Title: SCO2 – SCO2 cytochrome c oxidase assembly protein, Equus caballus

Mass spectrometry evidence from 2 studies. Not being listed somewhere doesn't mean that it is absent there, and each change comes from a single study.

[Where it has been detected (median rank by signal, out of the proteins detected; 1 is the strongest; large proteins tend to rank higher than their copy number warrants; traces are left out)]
* left ventricle  no. 2200 of 3600 (2 studies, 1900 to 2500)
* left atrium  no. 2400 of 3800 (2 studies, 2100 to 2800)
* right ventricle  no. 2800 of 4600 (1 study)
* right atrium  no. 2900 of 4800 (1 study)